ACTR1B Beta-centractin in Homo sapiens (entries 1 to 236 of 709)

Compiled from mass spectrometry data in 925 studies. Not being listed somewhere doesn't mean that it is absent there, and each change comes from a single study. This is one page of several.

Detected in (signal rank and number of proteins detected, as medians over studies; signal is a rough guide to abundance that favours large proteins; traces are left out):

* patient-derived tumoroids	no. 320 of 6600 (1 study)
* middle temporal gyrus	no. 360 of 3200 (1 study)
* sensorimotor cortex	no. 370 of 3200 (1 study)
* lymphoma cell lines	no. 620 of 9100 (1 study)
* pheochromocytoma cells	no. 420 of 3600 (1 study)
* parietal cortex	no. 440 of 3700 (1 study)
* pancreatic β-like cell spheroids	no. 360 of 2400 (1 study)
* medulla oblongata	no. 420 of 2900 (1 study)
* occipital cortex	no. 500 of 3800 (1 study)
* ARPE-19 cells	no. 680 of 6600 (2 studies, 510 to 860)
* cholangiocytes	no. 770 of 7500 (1 study)
* lens	no. 310 of 980 (1 study)
* nasal epithelium ALI culture	no. 670 of 4300 (1 study)
* nasal epithelium ALI culture (Homo sapiens with Severe acute respiratory syndrome coronavirus 2)	no. 680 of 4300 (1 study)
* oocytes	no. 460 of 1900 (1 study)
* temporal lobe	no. 650 of 3800 (1 study)
* fibroblasts (Homo sapiens with human cytomegalovirus)	no. 860 of 6600 (1 study)
* frontal cortex	no. 670 of 3900 (4 studies, 380 to 1000)
* germinal vesicle oocytes	no. 840 of 6000 (1 study)
* thyroid gland	no. 700 of 4000 (1 study)
* SEM cells	no. 1000 of 8100 (1 study)
* amygdala	no. 480 of 1700 (1 study)
* 2-cell embryo	no. 910 of 6100 (1 study)
* iPSC-derived midbrain dopaminergic neurons	no. 990 of 6800 (2 studies, 270 to 1700)
* cerebellum	no. 710 of 3500 (4 studies, 520 to 2600)
* MAST109 cells	no. 1100 of 8700 (1 study)
* Mast97 cells	no. 1100 of 8700 (1 study)
* chronic lymphocytic leukemia cells	no. 760 of 3800 (3 studies, 660 to 2500)
* HFFF2 cells	no. 1000 of 6700 (1 study)
* HFFF2 cells (Homo sapiens with Human betaherpesvirus 5)	no. 1000 of 6800 (1 study)
* mobilized peripheral blood CD34+ cells	no. 1100 of 8300 (1 study)
* kidney tubulointerstitium	no. 1100 of 6800 (1 study)
* ocular surface	no. 520 of 1600 (1 study)
* iPSC-derived neurons	no. 1100 of 6800 (6 studies, 660 to 3200)
* SNU-387 cells	no. 1100 of 6300 (2 studies, 870 to 1300)
* AML cells	no. 990 of 5400 (2 studies, 770 to 1200)
* right ventricle myocardium	no. 690 of 2600 (1 study)
* HFFF-TERT fibroblasts (Homo sapiens with Human betaherpesvirus 5)	no. 1100 of 7000 (2 studies, 1100 to 1200)
* COR-L24 cells	no. 1300 of 8500 (1 study)
* leukemic stem/progenitor cells	no. 1200 of 7800 (1 study)
* heart	no. 790 of 3200 (2 studies, 530 to 1000)
* KCNR cells	no. 1300 of 8700 (1 study)
* monocyte-derived macrophages	no. 1100 of 5700 (7 studies, 520 to 2500)
* semen	no. 610 of 1800 (1 study)
* bronchoalveolar lavage fluid	no. 980 of 4600 (1 study)
* dorsolateral prefrontal cortex	no. 790 of 2800 (1 study)
* iPSC-derived microglia	no. 1200 of 6500 (3 studies, 1100 to 4000)
* brain organoids (Homo sapiens with Oropouche virus)	no. 1100 of 5200 (1 study)
* olfactory bulb	no. 780 of 2700 (1 study)
* tumor-associated macrophages	no. 1000 of 4700 (2 studies, 660 to 1400)
* left ventricle	no. 1100 of 5000 (3 studies, 740 to 1700)
* kidney tubules	no. 1100 of 5000 (1 study)
* articular chondrocytes	no. 1300 of 7200 (1 study)
* iPSC-derived cardiac cells	no. 1300 of 6800 (1 study)
* anus	no. 790 of 2600 (1 study)
* paraganglioma	no. 920 of 3500 (1 study)
* A375R cells	no. 1200 of 5600 (1 study)
* iris	no. 830 of 2800 (1 study)
* left ventricle myocardium	no. 830 of 2700 (2 studies, 770 to 880)
* red blood cells	no. 370 of 550 (1 study)
* EGI-1 cells	no. 1200 of 5800 (1 study)
* high-grade glioma	no. 1100 of 4600 (1 study)
* adrenal gland	no. 1300 of 6300 (3 studies, 760 to 1800)
* cultured adipocytes	no. 1300 of 6000 (1 study)
* peripheral blood leukocytes	no. 1100 of 4100 (1 study)
* colorectal cancer organoids	no. 1300 of 6400 (1 study)
* visceral adipose tissue	no. 790 of 2300 (1 study)
* induced regulatory T cells	no. 980 of 3500 (1 study)
* glomerulus	no. 720 of 1800 (4 studies, 400 to 2600)
* CD8+ T cells	no. 860 of 2600 (1 study)
* dental pulp	no. 500 of 870 (1 study)
* cerebral organoids	no. 1200 of 5400 (7 studies, 550 to 3300)
* endometrium	no. 1100 of 4000 (1 study)
* pluripotent stem cell-derived neurons	no. 1100 of 4100 (1 study)
* appendix	no. 770 of 2000 (1 study)
* prefrontal cortex	no. 1200 of 5000 (2 studies, 690 to 1700)
* platelets	no. 990 of 3300 (6 studies, 140 to 1700)
* T cells	no. 1100 of 4000 (5 studies, 970 to 2200)
* dermal fibroblasts	no. 1300 of 5400 (6 studies, 950 to 3200)
* urinary bladder	no. 1200 of 4600 (1 study)
* kidney organoids	no. 1100 of 3800 (2 studies, 1000 to 1100)
* femoral artery	no. 1100 of 3600 (1 study)
* ileum	no. 1000 of 3500 (1 study)
* iPSC-derived neural stem cells	no. 680 of 1500 (1 study)
* NB4 cells	no. 1400 of 6000 (1 study)
* iPSC-derived astrocytes	no. 1400 of 6800 (3 studies, 720 to 1700)
* Mono-Mac-6 cells	no. 1400 of 6000 (1 study)
* ovary	no. 1100 of 3600 (2 studies, 820 to 1300)
* AGS cells	no. 1300 of 5300 (3 studies, 1200 to 1700)
* HaCaT cells (Homo sapiens with Human alphaherpesvirus 1)	no. 1400 of 5800 (1 study)
* U-87 MG cells	no. 1600 of 7900 (2 studies, 760 to 2400)
* BJ fibroblasts	no. 890 of 2500 (1 study)
* TEX cells	no. 1500 of 6800 (1 study)
* substantia nigra	no. 1000 of 3200 (4 studies, 420 to 1700)
* dental pulp stem cells	no. 1200 of 4400 (1 study)
* astrocytes	no. 900 of 2400 (1 study)
* LGG275 astrocytoma cells	no. 1400 of 5300 (1 study)
* A2780 cells	no. 1600 of 7600 (2 studies, 1100 to 2200)
* circulating osteoprogenitor cells	no. 990 of 2900 (1 study)
* renal proximal tubular epithelial cells (Homo sapiens with BK polyomavirus)	no. 1600 of 7500 (1 study)
* TT cells	no. 1700 of 8100 (1 study)
* sperm	no. 1200 of 4000 (7 studies, 400 to 2500)
* primary hepatocytes	no. 1300 of 4900 (3 studies, 670 to 1900)
* umbilical vein endothelial cells	no. 1400 of 5600 (4 studies, 580 to 3400)
* seminal vesicle	no. 810 of 1800 (1 study)
* synovial fibroblasts	no. 1500 of 6000 (1 study)
* A431 cells	no. 1700 of 7900 (3 studies, 1000 to 3700)
* renal proximal tubular epithelial cells	no. 1600 of 7500 (1 study)
* CD8+ T cell clones	no. 1000 of 2800 (1 study)
* mature monocyte-derived dendritic cells (Homo sapiens with human herpesvirus 1)	no. 1200 of 3800 (1 study)
* bone marrow mesenchymal progenitor cells	no. 1100 of 3500 (1 study)
* keratinocytes	no. 1200 of 4000 (5 studies, 960 to 2800)
* MM6 cells	no. 1500 of 5900 (1 study)
* retina	no. 1200 of 4100 (2 studies, 430 to 2000)
* glioblastoma cells	no. 1500 of 6400 (5 studies, 1400 to 3300)
* activated CD4+ T cells	no. 1100 of 3400 (1 study)
* intervertebral disc	no. 720 of 1400 (1 study)
* A-498 cells	no. 1400 of 5300 (2 studies, 1000 to 1800)
* SIG-M5 cells	no. 1500 of 5800 (1 study)
* ML-2 cells	no. 1500 of 5800 (1 study)
* monocyte-derived mature dendritic cells (Homo sapiens with Human alphaherpesvirus 2)	no. 1200 of 3900 (1 study)
* pancreatic islets	no. 1300 of 4700 (3 studies, 1300 to 2400)
* BT-474 cells	no. 1800 of 8000 (2 studies, 1000 to 2500)
* placental villi (Homo sapiens with Zika virus)	no. 1100 of 3200 (1 study)
* adipose-derived stem cells	no. 1100 of 3100 (1 study)
* Huh-7 Lunet cells	no. 1000 of 2700 (1 study)
* temporal cortex	no. 1400 of 5300 (1 study)
* epiretinal membrane	no. 680 of 1200 (1 study)
* bone marrow mesenchymal stromal cells	no. 1400 of 4800 (2 studies, 1300 to 1500)
* bile	no. 900 of 2000 (2 studies, 660 to 1100)
* tear fluid	no. 1100 of 3200 (2 studies, 780 to 1500)
* retinal pigment epithelium	no. 1700 of 7100 (1 study)
* NCI-H292 cells	no. 1600 of 6000 (1 study)
* mature monocyte-derived dendritic cells (Homo sapiens with human herpesvirus 2)	no. 1300 of 3800 (1 study)
* RS4;11 cells	no. 1500 of 5800 (1 study)
* cytotrophoblast progenitor cells	no. 1100 of 2900 (1 study)
* memory T cells	no. 1500 of 5500 (1 study)
* hTERT-BJ-5ta fibroblasts	no. 980 of 2300 (1 study)
* intestinal epithelial cell monolayers	no. 1500 of 5500 (1 study)
* monocyte-derived mature dendritic cells (Homo sapiens with Human alphaherpesvirus 1)	no. 1300 of 3900 (1 study)
* cardiac fibroblasts	no. 1000 of 2400 (1 study)
* ME-1 cells	no. 1600 of 5800 (1 study)
* cortical organoids	no. 1400 of 4800 (3 studies, 1100 to 1900)
* trophectoderm stem cells	no. 1100 of 3000 (1 study)
* organotypic epidermis	no. 1700 of 6700 (1 study)
* brain	no. 1400 of 4700 (5 studies, 430 to 1700)
* Kasumi-1 cells	no. 1500 of 5200 (2 studies, 1200 to 1800)
* iPSC-derived cortical neurons	no. 1500 of 5500 (2 studies, 500 to 2600)
* MO3.13 cells	no. 1100 of 2600 (2 studies, 300 to 1800)
* frontal lobe	no. 1100 of 3000 (1 study)
* glioblastoma tumor	no. 1200 of 3100 (1 study)
* myocardium	no. 1600 of 6000 (1 study)
* HFF-1 cells (Homo sapiens with Monkeypox virus)	no. 1200 of 3000 (1 study)
* prostate	no. 1400 of 4700 (2 studies, 1000 to 1900)
* AMO-1 cells	no. 1500 of 5300 (1 study)
* MOLM-13 cells	no. 1800 of 7600 (2 studies, 1600 to 2100)
* blastocyst	no. 1600 of 5800 (1 study)
* HFFF-TERT fibroblasts (Homo sapiens with human cytomegalovirus)	no. 1600 of 5800 (1 study)
* SET-2 cells	no. 1600 of 5900 (1 study)
* PANC-1 cells	no. 1800 of 7500 (4 studies, 610 to 4600)
* white matter	no. 1100 of 2600 (5 studies, 250 to 2600)
* EOL-1 cells	no. 1600 of 5900 (1 study)
* RCC4 cells	no. 1700 of 6300 (1 study)
* SD-1 cells	no. 1600 of 5700 (1 study)
* BT40 cells	no. 1500 of 4600 (1 study)
* HEL92.1.7 cells	no. 1700 of 5800 (1 study)
* blood neutrophils	no. 1300 of 3800 (7 studies, 200 to 1800)
* skin	no. 1300 of 3700 (7 studies, 620 to 3200)
* monocyte-derived mature dendritic cells	no. 1400 of 3900 (1 study)
* iPSC-derived neural stem cells (Homo sapiens with Dengue virus)	no. 840 of 1500 (1 study)
* amnion	no. 1000 of 2100 (1 study)
* UT-7 cells	no. 1700 of 5900 (1 study)
* placenta	no. 1100 of 2500 (1 study)
* iPSC-derived neural stem cells (Homo sapiens with Zika virus)	no. 850 of 1500 (1 study)
* adipocytes	no. 1300 of 3700 (2 studies, 1100 to 1500)
* skin fibroblasts	no. 1500 of 4400 (7 studies, 1300 to 2400)
* heart left ventricle	no. 1800 of 6800 (2 studies, 1600 to 2100)
* Huh1 cells	no. 1700 of 5900 (2 studies, 1400 to 2000)
* LM2 cells	no. 1900 of 7100 (1 study)
* naive T cells	no. 1600 of 5400 (1 study)
* Caco-2 cells	no. 1400 of 4200 (3 studies, 1100 to 2300)
* right atrial appendage	no. 1400 of 3900 (1 study)
* MM.1S cells	no. 1700 of 5900 (7 studies, 1000 to 3900)
* iPSC-derived macrophages	no. 1500 of 4500 (4 studies, 960 to 2100)
* intervertebral disc (Homo sapiens with Mycobacterium tuberculosis)	no. 840 of 1400 (1 study)
* cerebral cortex	no. 1600 of 4700 (4 studies, 780 to 2400)
* urothelial cells	no. 2000 of 7500 (1 study)
* iPSC-derived cardiomyocytes	no. 1800 of 6000 (7 studies, 850 to 2500)
* placental villi	no. 1300 of 3200 (1 study)
* mitral valve	no. 1300 of 3000 (1 study)
* GP2d cells	no. 1800 of 6200 (1 study)
* mature monocyte-derived dendritic cells	no. 1400 of 3800 (1 study)
* coronary artery endothelial cells	no. 1100 of 2100 (1 study)
* premotor cortex	no. 1400 of 3700 (1 study)
* exocrine pancreas	no. 1800 of 5800 (2 studies, 1400 to 2100)
* meninges	no. 1100 of 2400 (1 study)
* conventional CD4+ T cells	no. 1300 of 3000 (1 study)
* PL-21 cells	no. 1800 of 5700 (1 study)
* kidney	no. 1500 of 3900 (5 studies, 1100 to 1600)
* subcutaneous adipose tissue	no. 1500 of 3900 (3 studies, 810 to 1600)
* LS1034 cells	no. 2100 of 7900 (1 study)
* liver metastasis	no. 2000 of 7000 (1 study)
* HepAD38 cells	no. 1600 of 4400 (1 study)
* urothelial cells (Homo sapiens with BK polyomavirus)	no. 2100 of 7500 (1 study)
* SKM-1 cells	no. 1900 of 6000 (1 study)
* breast	no. 1600 of 4200 (4 studies, 1100 to 3500)
* cartilage chondrocytes	no. 1300 of 3100 (1 study)
* OCI-AML5 cells	no. 1900 of 5900 (1 study)
* RPE1 cells	no. 1600 of 4600 (3 studies, 1600 to 1900)
* endometrial stromal cells	no. 870 of 1300 (1 study)
* NCI-H1568 cells	no. 2100 of 7200 (1 study)
* SW1463 cells	no. 2300 of 8600 (1 study)
* lung	no. 1600 of 4000 (6 studies, 680 to 4200)
* skin organoid epidermis	no. 2100 of 7100 (1 study)
* Huh7 xenograft tumor (Homo sapiens with Mus musculus)	no. 1700 of 4400 (1 study)
* neutrophils	no. 1400 of 3100 (4 studies, 650 to 1800)
* BeWo b30 cells	no. 1600 of 4000 (1 study)
* hepatocyte spheroids	no. 1400 of 3100 (2 studies, 1200 to 1600)
* adrenal medulla	no. 1200 of 2400 (1 study)
* meningioma	no. 1200 of 2100 (1 study)
* ovarian tumor	no. 2200 of 7300 (3 studies, 2100 to 3100)
* teratoma	no. 1500 of 3400 (1 study)
* HFF-1 cells	no. 1800 of 4700 (4 studies, 1200 to 3000)
* myotubes	no. 1600 of 3700 (2 studies, 1300 to 1800)
* HEK293 Flp-In cells	no. 2400 of 8400 (1 study)
* pancreas	no. 1700 of 4500 (5 studies, 890 to 2400)
* thoracic aorta	no. 2100 of 6800 (1 study)
* Huh7 cells	no. 2200 of 7200 (9 studies, middle half 1500 to 2300)
* KG-1a cells	no. 2000 of 6000 (1 study)
* epithelial cells	no. 1400 of 2900 (1 study)
* granulosa cells	no. 1700 of 4600 (3 studies, 950 to 3600)
* thyroid	no. 1200 of 2100 (2 studies, 1000 to 1300)
* H1299 cells	no. 2200 of 7300 (3 studies, 1800 to 2400)
* cardiac organoids	no. 1900 of 5200 (2 studies, 1600 to 2200)
* peripheral blood mononuclear cells	no. 2000 of 6100 (4 studies, 1900 to 3300)
* left atrium	no. 1900 of 5300 (1 study)